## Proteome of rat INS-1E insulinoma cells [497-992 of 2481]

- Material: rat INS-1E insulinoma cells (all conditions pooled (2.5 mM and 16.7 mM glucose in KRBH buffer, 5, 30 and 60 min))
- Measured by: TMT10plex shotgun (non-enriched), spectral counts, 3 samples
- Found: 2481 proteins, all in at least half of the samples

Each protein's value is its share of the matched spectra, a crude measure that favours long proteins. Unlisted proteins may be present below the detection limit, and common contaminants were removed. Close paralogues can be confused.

| rank | gene name | amount (%) |
| --- | --- | --- |
| 497 | Echdc1 | 0.055 |
| 498 | Ipo7 | 0.055 |
| 499 | Glod4 | 0.055 |
| 500 | Pdap1 | 0.055 |
| 501 | Rpl35a | 0.055 |
| 502 | Hdgf | 0.055 |
| 503 | Ube2m | 0.055 |
| 504 | Eif4a3 | 0.055 |
| 505 | Ywhah | 0.055 |
| 506 | Tfg | 0.055 |
| 507 | Psat1 | 0.055 |
| 508 | Iah1 | 0.054 |
| 509 | Ero1b | 0.054 |
| 510 | Cbr1 | 0.054 |
| 511 | Ufl1 | 0.054 |
| 512 | Dek | 0.054 |
| 513 | Gfpt1 | 0.054 |
| 514 | Arfgef2 | 0.054 |
| 515 | Ndufs3 | 0.054 |
| 516 | Pck2 | 0.054 |
| 517 | Ehd1 | 0.054 |
| 518 | Rpl38 | 0.054 |
| 519 | Psme3 | 0.054 |
| 520 | Hprt1 | 0.054 |
| 521 | Cmpk1 | 0.054 |
| 522 | Sec23b | 0.054 |
| 523 | Usp14 | 0.054 |
| 524 | Psmc4 | 0.053 |
| 525 | Pklr | 0.053 |
| 526 | Sucla2 | 0.053 |
| 527 | Rab18 | 0.053 |
| 528 | Hnrnpr | 0.053 |
| 529 | Srp72 | 0.053 |
| 530 | Cpt2 | 0.053 |
| 531 | Hnrnpc | 0.053 |
| 532 | Tubb2a | 0.053 |
| 533 | Eps15l1 | 0.053 |
| 534 | Mapre1 | 0.053 |
| 535 | Nucb2 | 0.053 |
| 536 | Nars1 | 0.053 |
| 537 | Sf3b1 | 0.053 |
| 538 | Osbp | 0.053 |
| 539 | Arfgap2 | 0.053 |
| 540 | Tbca | 0.053 |
| 541 | Ddt | 0.053 |
| 542 | Smarca5 | 0.052 |
| 543 | Rps13 | 0.052 |
| 544 | Sh3gl1 | 0.052 |
| 545 | Tmed10 | 0.052 |
| 546 | Atp13a1 | 0.052 |
| 547 | Rbm39 | 0.052 |
| 548 | Actr1a | 0.052 |
| 549 | Rap1b | 0.052 |
| 550 | Usp7 | 0.052 |
| 551 | Farsb | 0.052 |
| 552 | Ahcyl1 | 0.052 |
| 553 | Gpsm1 | 0.051 |
| 554 | Paics | 0.051 |
| 555 | Gns | 0.051 |
| 556 | Atp6v0a1 | 0.051 |
| 557 | Ap3b2 | 0.051 |
| 558 | Atp2b1 | 0.051 |
| 559 | Rps12l4 | 0.051 |
| 560 | Srrm2 | 0.051 |
| 561 | Pfkl | 0.051 |
| 562 | Slc2a2 | 0.051 |
| 563 | Pfkp | 0.051 |
| 564 | Hexb | 0.051 |
| 565 | Strap | 0.051 |
| 566 | Ywhag | 0.051 |
| 567 | Anxa7 | 0.051 |
| 568 | Fubp3 | 0.051 |
| 569 | Dlat | 0.05 |
| 570 | Rpl18a | 0.05 |
| 571 | Rida | 0.05 |
| 572 | Pacc1 | 0.05 |
| 573 | Rpl17 | 0.05 |
| 574 | Ap2m1 | 0.05 |
| 575 | Itgb1 | 0.05 |
| 576 | Sdha | 0.049 |
| 577 | Gpd1 | 0.049 |
| 578 | Ranbp1 | 0.049 |
| 579 | Pcbd1 | 0.049 |
| 580 | Ugp2 | 0.049 |
| 581 | Map2 | 0.049 |
| 582 | Sec24c | 0.048 |
| 583 | Pls1 | 0.048 |
| 584 | Eif3g | 0.048 |
| 585 | Mvd | 0.048 |
| 586 | Nudcd1 | 0.048 |
| 587 | Klc2 | 0.048 |
| 588 | Psma1 | 0.048 |
| 589 | Myef2 | 0.048 |
| 590 | Rps25 | 0.047 |
| 591 | Tbcb | 0.047 |
| 592 | AABR07016623.1 | 0.047 |
| 593 | Rpl30 | 0.047 |
| 594 | Rtn4 | 0.047 |
| 595 | Atp6v0d1 | 0.047 |
| 596 | Nolc1 | 0.047 |
| 597 | Cdc37 | 0.047 |
| 598 | Hcfc1 | 0.047 |
| 599 | Napa | 0.047 |
| 600 | Hnrnpd | 0.047 |
| 601 | Arpc4 | 0.047 |
| 602 | Naca | 0.047 |
| 603 | Ndufb10 | 0.047 |
| 604 | Nup93 | 0.047 |
| 605 | Nomo1 | 0.047 |
| 606 | Smc4 | 0.047 |
| 607 | Dync1li1 | 0.047 |
| 608 | Map1s | 0.047 |
| 609 | Sod2 | 0.047 |
| 610 | Mogs | 0.047 |
| 611 | Hdac6 | 0.047 |
| 612 | Glrx3 | 0.047 |
| 613 | Ipo9 | 0.047 |
| 614 | Blmh | 0.047 |
| 615 | Rpl21l2 | 0.046 |
| 616 | Eif4g2 | 0.046 |
| 617 | Ndufa4 | 0.046 |
| 618 | Srprb | 0.046 |
| 619 | Cdk1 | 0.046 |
| 620 | Ktn1 | 0.046 |
| 621 | Sae1 | 0.046 |
| 622 | Rps7 | 0.046 |
| 623 | Psmb6 | 0.046 |
| 624 | Fen1 | 0.046 |
| 625 | Fxr2 | 0.046 |
| 626 | Tnpo1 | 0.045 |
| 627 | Pitpnb | 0.045 |
| 628 | Erlin2 | 0.045 |
| 629 | Fkbp4 | 0.045 |
| 630 | Psmd12 | 0.045 |
| 631 | Gba1 | 0.045 |
| 632 | Dbi | 0.045 |
| 633 | Epb41l2 | 0.045 |
| 634 | Opa1 | 0.045 |
| 635 | Aldh9a1 | 0.044 |
| 636 | Etf1 | 0.044 |
| 637 | Phyhipl | 0.044 |
| 638 | U2af2 | 0.044 |
| 639 | Dock11 | 0.044 |
| 640 | Rpl8 | 0.044 |
| 641 | Dpp7 | 0.044 |
| 642 | Rps20 | 0.044 |
| 643 | Rap1gap2 | 0.044 |
| 644 | Nenf | 0.044 |
| 645 | H4c2 | 0.044 |
| 646 | Sarnp | 0.044 |
| 647 | Impdh2 | 0.044 |
| 648 | Ddx23 | 0.044 |
| 649 | Fubp1 | 0.044 |
| 650 | Naa15 | 0.043 |
| 651 | Ifi47 | 0.043 |
| 652 | Coro1b | 0.043 |
| 653 | Itpa | 0.043 |
| 654 | Mcm6 | 0.043 |
| 655 | Eea1 | 0.043 |
| 656 | Txndc5 | 0.043 |
| 657 | Rps5 | 0.043 |
| 658 | Ruvbl2 | 0.043 |
| 659 | Bag6 | 0.043 |
| 660 | Mthfd1l | 0.043 |
| 661 | Supt16h | 0.043 |
| 662 | Elob | 0.043 |
| 663 | Acaa1a | 0.043 |
| 664 | Atp5me | 0.043 |
| 665 | Synpo2 | 0.043 |
| 666 | Tcea1 | 0.043 |
| 667 | Otub1 | 0.043 |
| 668 | Pfkm | 0.043 |
| 669 | Cd2ap | 0.043 |
| 670 | Psmd6 | 0.042 |
| 671 | Mapk1 | 0.042 |
| 672 | Rps24 | 0.042 |
| 673 | Rab1b | 0.042 |
| 674 | Mlec | 0.042 |
| 675 | Ndufv1 | 0.042 |
| 676 | Nudc | 0.042 |
| 677 | Rps6ka3 | 0.042 |
| 678 | Dnajb11 | 0.042 |
| 679 | Psmb2 | 0.042 |
| 680 | Gmps | 0.042 |
| 681 | Slc25a1 | 0.042 |
| 682 | Stt3a | 0.042 |
| 683 | Rtraf | 0.042 |
| 684 | Dcps | 0.042 |
| 685 | Rbm17 | 0.042 |
| 686 | Atp5mf | 0.042 |
| 687 | Cnpy3 | 0.042 |
| 688 | Set | 0.042 |
| 689 | Kpna2l1 | 0.042 |
| 690 | Snrpd2 | 0.042 |
| 691 | Twf1 | 0.042 |
| 692 | Cotl1 | 0.042 |
| 693 | Ndufv2 | 0.042 |
| 694 | Bcap31 | 0.042 |
| 695 | Psmd4 | 0.042 |
| 696 | Vapa | 0.042 |
| 697 | Rdx | 0.042 |
| 698 | Psmd9 | 0.042 |
| 699 | Myo1d | 0.042 |
| 700 | Ppp2ca | 0.041 |
| 701 | Usp15 | 0.041 |
| 702 | Ap2a2 | 0.041 |
| 703 | Arfip1 | 0.041 |
| 704 | Isyna1 | 0.041 |
| 705 | Slc25a11 | 0.041 |
| 706 | Cpne1 | 0.041 |
| 707 | Psmd14 | 0.041 |
| 708 | Ube2l3 | 0.041 |
| 709 | Srp68 | 0.041 |
| 710 | Srrt | 0.041 |
| 711 | Hnrnpul1 | 0.041 |
| 712 | Slc3a2 | 0.041 |
| 713 | Hnrnpll | 0.041 |
| 714 | Lrpap1 | 0.041 |
| 715 | Prkaca | 0.041 |
| 716 | Rab6a | 0.041 |
| 717 | Pdha1 | 0.04 |
| 718 | Ufd1 | 0.04 |
| 719 | Huwe1 | 0.04 |
| 720 | Atp5pd | 0.04 |
| 721 | Vwa5b2 | 0.04 |
| 722 | Srsf7 | 0.04 |
| 723 | Eif3m | 0.04 |
| 724 | Acot7 | 0.04 |
| 725 | Nsun2 | 0.04 |
| 726 | Gbp7 | 0.04 |
| 727 | Cisd2 | 0.04 |
| 728 | Ubr4 | 0.04 |
| 729 | Luc7l2 | 0.04 |
| 730 | Ggh | 0.04 |
| 731 | Bclaf1 | 0.04 |
| 732 | Cox5a | 0.04 |
| 733 | Psmd5 | 0.04 |
| 734 | Msh2 | 0.04 |
| 735 | Usp9x | 0.04 |
| 736 | rCG_36369 | 0.04 |
| 737 | Snrpa | 0.04 |
| 738 | H1f10 | 0.04 |
| 739 | Ppp1ca | 0.039 |
| 740 | Skp1 | 0.039 |
| 741 | Sncb | 0.039 |
| 742 | Tbl2 | 0.039 |
| 743 | Prepl | 0.039 |
| 744 | Eif3j | 0.039 |
| 745 | Hm13 | 0.039 |
| 746 | Uqcrc1 | 0.039 |
| 747 | Ube2v1l1 | 0.039 |
| 748 | Cdk5rap3 | 0.039 |
| 749 | Ndrg1 | 0.039 |
| 750 | Me1 | 0.039 |
| 751 | Eif3i | 0.039 |
| 752 | Ddx42 | 0.039 |
| 753 | Afg3l2 | 0.039 |
| 754 | Sacm1l | 0.038 |
| 755 | Rpl9 | 0.038 |
| 756 | Idh3B | 0.038 |
| 757 | Slc25a12 | 0.038 |
| 758 | Slc25a10 | 0.038 |
| 759 | Abcf1 | 0.038 |
| 760 | Nit2 | 0.038 |
| 761 | Stam | 0.038 |
| 762 | Cul3 | 0.038 |
| 763 | Flnb | 0.038 |
| 764 | Fabp5 | 0.038 |
| 765 | Vdac3 | 0.038 |
| 766 | Sars1 | 0.038 |
| 767 | Oxct1 | 0.038 |
| 768 | Rpl36a | 0.038 |
| 769 | Fam98b | 0.038 |
| 770 | Ndufb5 | 0.038 |
| 771 | Letm1 | 0.038 |
| 772 | Ddah2 | 0.038 |
| 773 | Smarcc2 | 0.038 |
| 774 | Tcof1_predicted | 0.038 |
| 775 | Afdn | 0.038 |
| 776 | Pak2 | 0.038 |
| 777 | Septin7 | 0.038 |
| 778 | Eif3d | 0.038 |
| 779 | Cisd1 | 0.038 |
| 780 | Myh10 | 0.038 |
| 781 | Eif4a2 | 0.037 |
| 782 | Rpl32 | 0.037 |
| 783 | Scpep1 | 0.037 |
| 784 | Eif3e | 0.037 |
| 785 | Gart | 0.037 |
| 786 | Nmral1 | 0.037 |
| 787 | Psmb4 | 0.037 |
| 788 | Blvrb | 0.037 |
| 789 | Mta2 | 0.037 |
| 790 | Cnpy2 | 0.037 |
| 791 | Ak3 | 0.037 |
| 792 | Smarca4 | 0.037 |
| 793 | Rlc-a | 0.037 |
| 794 | Prps1 | 0.036 |
| 795 | Anp32a | 0.036 |
| 796 | Ppid | 0.036 |
| 797 | Pitpna | 0.036 |
| 798 | Vgf | 0.036 |
| 799 | Hint1 | 0.036 |
| 800 | Uba2 | 0.036 |
| 801 | Rps27 | 0.036 |
| 802 | Plpbp | 0.036 |
| 803 | Nudt5 | 0.036 |
| 804 | Crybg3 | 0.036 |
| 805 | Chga | 0.036 |
| 806 | Tfam | 0.036 |
| 807 | Ube2k | 0.035 |
| 808 | Pafah1b1 | 0.035 |
| 809 | Pitrm1 | 0.035 |
| 810 | ENSRNOG00000063333 | 0.035 |
| 811 | Snrpd3 | 0.035 |
| 812 | Czib | 0.035 |
| 813 | Coro1c | 0.035 |
| 814 | Ddx19b | 0.035 |
| 815 | Tomm34 | 0.035 |
| 816 | Tmod3 | 0.035 |
| 817 | Q00715 | 0.035 |
| 818 | Mt-co2 | 0.035 |
| 819 | Psmd8 | 0.035 |
| 820 | Rps17 | 0.035 |
| 821 | Sf3a1 | 0.035 |
| 822 | Sf3b3 | 0.035 |
| 823 | Dnpep | 0.035 |
| 824 | Cnot1 | 0.035 |
| 825 | Safb | 0.034 |
| 826 | Mark2 | 0.034 |
| 827 | Prkar1b | 0.034 |
| 828 | Arfgap3 | 0.034 |
| 829 | Larp1 | 0.034 |
| 830 | Nampt | 0.034 |
| 831 | Adsl | 0.034 |
| 832 | Dncli2 | 0.034 |
| 833 | Akap9 | 0.034 |
| 834 | Dnajc3 | 0.034 |
| 835 | Nup50 | 0.034 |
| 836 | Ddx21 | 0.034 |
| 837 | Rab3c | 0.034 |
| 838 | Eif3l | 0.034 |
| 839 | Gng4 | 0.034 |
| 840 | Gmds | 0.034 |
| 841 | Tuba4a | 0.034 |
| 842 | Pgls | 0.034 |
| 843 | Glg1 | 0.034 |
| 844 | Banf1 | 0.034 |
| 845 | Cycs | 0.033 |
| 846 | Eif5 | 0.033 |
| 847 | Vwa5al1 | 0.033 |
| 848 | Tcerg1 | 0.033 |
| 849 | Psme2 | 0.033 |
| 850 | Slk | 0.033 |
| 851 | Alcam | 0.033 |
| 852 | Dnaja1 | 0.033 |
| 853 | Srpra | 0.033 |
| 854 | Sgta | 0.033 |
| 855 | Cplx2 | 0.033 |
| 856 | Tardbp | 0.033 |
| 857 | Dnajc9 | 0.033 |
| 858 | Adk | 0.033 |
| 859 | Sec61a1 | 0.033 |
| 860 | Prpsap2 | 0.033 |
| 861 | Diaph1 | 0.033 |
| 862 | Ola1 | 0.033 |
| 863 | Sh3bp1 | 0.033 |
| 864 | Rbmx | 0.033 |
| 865 | AABR07005588.1 | 0.033 |
| 866 | Nucb1 | 0.033 |
| 867 | Stau1 | 0.033 |
| 868 | Oat | 0.033 |
| 869 | Puf60 | 0.032 |
| 870 | Rtn3 | 0.032 |
| 871 | Pcsk2 | 0.032 |
| 872 | G6pdx | 0.032 |
| 873 | Sqor | 0.032 |
| 874 | Pdcd5 | 0.032 |
| 875 | Jup | 0.032 |
| 876 | Rpl35 | 0.032 |
| 877 | Map7d2 | 0.032 |
| 878 | Thrap3 | 0.032 |
| 879 | Abcd3 | 0.032 |
| 880 | Gnpda1 | 0.032 |
| 881 | Gapvd1 | 0.032 |
| 882 | Actl6a | 0.032 |
| 883 | Txnl1 | 0.032 |
| 884 | Birc6 | 0.031 |
| 885 | Naga | 0.031 |
| 886 | Gtpbp1 | 0.031 |
| 887 | Lamp1 | 0.031 |
| 888 | Tnpo3 | 0.031 |
| 889 | Rpl26 | 0.031 |
| 890 | Lrrc47 | 0.031 |
| 891 | Eif3h | 0.031 |
| 892 | Ca8 | 0.031 |
| 893 | Tes | 0.031 |
| 894 | Fkbp2 | 0.031 |
| 895 | Chmp4b | 0.031 |
| 896 | Hnrnph3 | 0.031 |
| 897 | Ilf3 | 0.031 |
| 898 | Pfdn6 | 0.031 |
| 899 | Nup153 | 0.031 |
| 900 | Rpl34 | 0.031 |
| 901 | Ptbp1 | 0.031 |
| 902 | Ndufa9 | 0.031 |
| 903 | Ndufs2 | 0.03 |
| 904 | Sf3a3 | 0.03 |
| 905 | Pgrmc1 | 0.03 |
| 906 | Rbm8a | 0.03 |
| 907 | Slc25a20 | 0.03 |
| 908 | Zmpste24 | 0.03 |
| 909 | Rab5b | 0.03 |
| 910 | Cox6c2 | 0.03 |
| 911 | Abr | 0.03 |
| 912 | Dld | 0.03 |
| 913 | Cdc42 | 0.03 |
| 914 | Syp | 0.03 |
| 915 | rCG_63044 | 0.03 |
| 916 | Pals2 | 0.03 |
| 917 | Stx7 | 0.03 |
| 918 | Dlg1 | 0.03 |
| 919 | Copg2 | 0.03 |
| 920 | Wnk1 | 0.03 |
| 921 | Cstf2 | 0.029 |
| 922 | Pfdn2 | 0.029 |
| 923 | Txlna | 0.029 |
| 924 | Creld2 | 0.029 |
| 925 | Ergic1 | 0.029 |
| 926 | Tmem109 | 0.029 |
| 927 | H1-1 | 0.029 |
| 928 | Tsn | 0.029 |
| 929 | Pgam5 | 0.029 |
| 930 | Adss2 | 0.029 |
| 931 | Scp2 | 0.029 |
| 932 | Pir | 0.029 |
| 933 | Stx5 | 0.029 |
| 934 | Gdap1l1 | 0.029 |
| 935 | Bin1 | 0.029 |
| 936 | Cox5b | 0.029 |
| 937 | Echs1 | 0.029 |
| 938 | Me2 | 0.029 |
| 939 | Reep5 | 0.029 |
| 940 | Gbf1 | 0.029 |
| 941 | Ugt1a6 | 0.029 |
| 942 | Cnn3 | 0.029 |
| 943 | Fundc2 | 0.029 |
| 944 | Cul1 | 0.029 |
| 945 | Pabpc4 | 0.029 |
| 946 | Gnaq | 0.029 |
| 947 | P56571 | 0.029 |
| 948 | Napg | 0.029 |
| 949 | Rpl31l9 | 0.029 |
| 950 | Ndufc2 | 0.029 |
| 951 | Irgq | 0.029 |
| 952 | Acad9 | 0.029 |
| 953 | Pfdn1 | 0.029 |
| 954 | Rps23 | 0.029 |
| 955 | Hdac1 | 0.029 |
| 956 | Hsd17b4 | 0.029 |
| 957 | Scg2 | 0.029 |
| 958 | Ppp1r12a | 0.029 |
| 959 | Pdxdc1 | 0.029 |
| 960 | Prdx3 | 0.029 |
| 961 | Mif | 0.029 |
| 962 | Etfdh | 0.028 |
| 963 | Faah | 0.028 |
| 964 | Glul | 0.028 |
| 965 | Suclg1 | 0.028 |
| 966 | Cul4b | 0.028 |
| 967 | Sfr1 | 0.028 |
| 968 | Ykt6 | 0.028 |
| 969 | Rcc2 | 0.028 |
| 970 | Ogdh | 0.028 |
| 971 | Eif1 | 0.028 |
| 972 | Scrib | 0.028 |
| 973 | Eloc | 0.028 |
| 974 | Atp6v1f | 0.028 |
| 975 | Cpsf6 | 0.028 |
| 976 | Dad1 | 0.028 |
| 977 | Atp5if1 | 0.028 |
| 978 | Gstm7 | 0.028 |
| 979 | G3bp1 | 0.028 |
| 980 | Nup98 | 0.028 |
| 981 | Sub1 | 0.028 |
| 982 | Rwdd1 | 0.028 |
| 983 | Dnaja2 | 0.028 |
| 984 | Rpl36l6 | 0.028 |
| 985 | Copz1 | 0.028 |
| 986 | Dnajc8 | 0.028 |
| 987 | Clpp | 0.028 |
| 988 | Ccdc6 | 0.028 |
| 989 | Xpo5 | 0.028 |
| 990 | Aip | 0.027 |
| 991 | Dnajc7 | 0.027 |
| 992 | Hid1 | 0.027 |